**Ccdc66, Coiled-coil domain-containing protein 66, Mus musculus**

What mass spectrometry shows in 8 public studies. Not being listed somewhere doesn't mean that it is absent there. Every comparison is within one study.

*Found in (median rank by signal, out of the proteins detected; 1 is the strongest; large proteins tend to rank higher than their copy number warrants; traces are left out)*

- embryonic fibroblasts: no. 4600 of 8800 (1 study)
- IMG microglial cells: no. 5500 of 8100 (1 study)

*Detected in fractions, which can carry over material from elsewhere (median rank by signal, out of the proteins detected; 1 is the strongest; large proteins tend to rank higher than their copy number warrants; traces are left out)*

- dermal microvascular endothelial cells, extracellular vesicles: no. 930 of 3300 (1 study)

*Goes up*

- round spermatids vs late diplotene spermatocytes [sorted male germ cells from mouse testis]: 2.6x (n=3)
- early pachytene vs zygotene spermatocytes [sorted male germ cells from mouse testis]: 2.7x (n=3)

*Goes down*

- Myc knockout vs control [splenic follicular B cells from mice, sorted and activated in culture with anti-IgM and IL-4 for 24 h]: 2.5x (n=3)
- Slc6a6 (TauT) knockout vs wild type [Lin-negative leukemia stem cells sorted from spleens of leukemic mice]: 2.1x (n=5)
- early diplotene vs late pachytene spermatocytes [sorted male germ cells from mouse testis]: 3.4x (n=3)

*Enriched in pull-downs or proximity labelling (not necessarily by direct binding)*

- cilia-targeted BioID2 vs BioID2 alone, both wild type [streptavidin pull-downs from biotin-labelled mouse IMCD3 cells]: quantified only in cilia-BioID2 WT (n=6, technical repeats)

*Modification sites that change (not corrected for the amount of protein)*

- S211 phosphorylation (Q6NS45): JAK2 V617F vs wild-type JAK2, both untreated [mouse Ba/F3 pro-B cells expressing JAK2]: quantified only in V617F untreated (n=4)
- S595 phosphorylation (Q6NS45): JAK2 V617F vs wild-type JAK2, both untreated [mouse Ba/F3 pro-B cells expressing JAK2]: quantified only in V617F untreated (n=4)